Title: Serum lipid species in adults with non-alcoholic fatty liver disease

Serum was collected from adults in a European registry of non-alcoholic fatty liver disease (NAFLD) that spans the disease from simple steatosis through steatohepatitis to fibrosis, with and without type 2 diabetes. NAFLD is fat accumulation in the liver that is not caused by alcohol, and it can progress to inflammation and scarring. Lipids were extracted with a chloroform–methanol (Folch-type) procedure and profiled by reversed-phase liquid chromatography–mass spectrometry in positive ion mode. The samples are pooled here across disease stages.

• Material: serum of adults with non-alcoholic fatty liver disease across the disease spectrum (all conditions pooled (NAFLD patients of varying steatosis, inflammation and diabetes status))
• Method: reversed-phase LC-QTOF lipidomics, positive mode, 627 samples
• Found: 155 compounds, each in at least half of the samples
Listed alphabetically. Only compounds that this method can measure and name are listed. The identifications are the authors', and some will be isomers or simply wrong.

Molecule	Detected in
CE 18:0	627/627
CE 18:2	627/627
CE 20:4	627/627
Cer 18:1;O2/23:0	627/627
Cer 18:1;O2/24:0	627/627
DG 18:1_18:1	627/627
LPC 16:1	627/627
LPC 18:0	627/627
LPC 18:1	627/627
LPC 18:2	627/627
LPC 20:3	627/627
LPC 20:4	627/627
LPC 22:5	627/627
LPC 22:6	627/627
LPC O-16:0	627/627
LPC P-16:0	627/627
PC 16:0/16:0	627/627
PC 16:0/18:1	627/627
PC 18:0/18:0	627/627
PC 30:0	627/627
PC 31:0	627/627
PC 32:1	627/627
PC 32:2	627/627
PC 33:0	627/627
PC 33:1	627/627
PC 34:2	627/627
PC 34:3	627/627
PC 35:1	627/627
PC 35:2	627/627
PC 35:3	627/627
PC 35:4	627/627
PC 36:1	627/627
PC 36:2	627/627
PC 36:3	627/627
PC 36:4	627/627
PC 36:5	627/627
PC 37:2	627/627
PC 37:3	627/627
PC 37:4	627/627
PC 37:5	627/627
PC 38:3	627/627
PC 38:4	627/627
PC 38:5	627/627
PC 38:6	627/627
PC 39:6	627/627
PC 40:4	627/627
PC 40:5	627/627
PC 40:6	627/627
PC 40:7	627/627
PC 40:8	627/627
PC O-16:0/18:1	627/627
PC O-32:0	627/627
PC O-32:1	627/627
PC O-34:2	627/627
PC O-34:3	627/627
PC O-36:3	627/627
PC O-36:4	627/627
PC O-36:5	627/627
PC O-38:4	627/627
PC O-38:5	627/627
PC O-38:6	627/627
PC O-40:5	627/627
PC O-40:6	627/627
PC P-18:0/18:1	627/627
PC P-18:0/22:6	627/627
PE 16:0/18:1	627/627
PE 34:2	627/627
PE 36:4	627/627
PE 38:4	627/627
PE 38:6	627/627
PE O-16:0/22:6 or PE P-18:0/20:5	627/627
PE O-38:5 or PE P-38:4	627/627
PE P-18:0/22:6	627/627
PI 18:0_20:4	627/627
SM 16:1;O2/18:1 or SM 18:2;O2/16:0	627/627
SM 18:0;O2/14:0	627/627
SM 18:0;O2/16:0	627/627
SM 18:1;O2/12:0	627/627
SM 18:1;O2/24:0	627/627
SM 18:2;O2/14:0	627/627
SM 32:1;O2	627/627
SM 33:1;O2	627/627
SM 34:1;O2	627/627
SM 36:0;O2	627/627
SM 36:1;O2	627/627
SM 36:2;O2	627/627
SM 38:2;O2	627/627
SM 41:1;O2	627/627
SM 42:2;O2	627/627
TG 12:0_18:1_18:1 or TG 14:0_16:0_18:2	627/627
TG 14:0_16:0_18:1	627/627
TG 14:0_18:1_18:1	627/627
TG 14:0_18:2_18:2	627/627
TG 16:0_16:0_16:0	627/627
TG 16:0_18:0_18:1	627/627
TG 16:0_18:1_18:1	627/627
TG 16:0_18:1_18:2	627/627
TG 16:0_18:1_22:5 or TG 18:1_18:1_20:4	627/627
TG 16:0_18:2_18:2	627/627
TG 16:0_18:2_18:3	627/627
TG 16:0_18:2_22:5	627/627
TG 16:0_18:2_22:6	627/627
TG 18:0_18:0_18:0	627/627
TG 18:0_18:1_20:4	627/627
TG 18:1_18:1_18:1	627/627
TG 18:1_18:1_18:2	627/627
TG 18:1_18:1_22:6	627/627
TG 18:1_18:2_18:2	627/627
TG 18:2_18:2_18:2 or TG 18:1_18:2_18:3	627/627
TG 45:0	627/627
TG 47:0	627/627
TG 47:1	627/627
TG 47:2	627/627
TG 48:0	627/627
TG 48:1	627/627
TG 48:3	627/627
TG 49:0	627/627
TG 49:1	627/627
TG 49:2	627/627
TG 49:3	627/627
TG 50:0	627/627
TG 50:1	627/627
TG 50:2	627/627
TG 50:3	627/627
TG 50:5	627/627
TG 51:1	627/627
TG 51:2	627/627
TG 51:3	627/627
TG 51:4	627/627
TG 52:0	627/627
TG 52:2	627/627
TG 52:3	627/627
TG 52:4	627/627
TG 52:5	627/627
TG 52:6	627/627
TG 53:2	627/627
TG 53:3	627/627
TG 53:4	627/627
TG 53:5	627/627
TG 54:1	627/627
TG 54:2	627/627
TG 54:3	627/627
TG 54:4	627/627
TG 54:5	627/627
TG 54:6	627/627
TG 54:7	622/627
TG 55:5	627/627
TG 56:2	627/627
TG 56:3	627/627
TG 56:4	627/627
TG 56:6	627/627
TG 56:9	615/627
TG 58:6	627/627
TG 58:9	627/627
TG O-52:2 or TG P-52:1	627/627

The detected species cover the main circulating lipid classes: triacylglycerols, phosphatidylcholines including ether-linked forms, sphingomyelins, lysophosphatidylcholines, cholesteryl esters, phosphatidylethanolamines and a few ceramides. Many species are given only as total carbon number and double bonds, so the individual fatty acyl chains are not resolved. Odd-chain species such as TG 51:2 or PC 35:2 are normal minor constituents of human serum.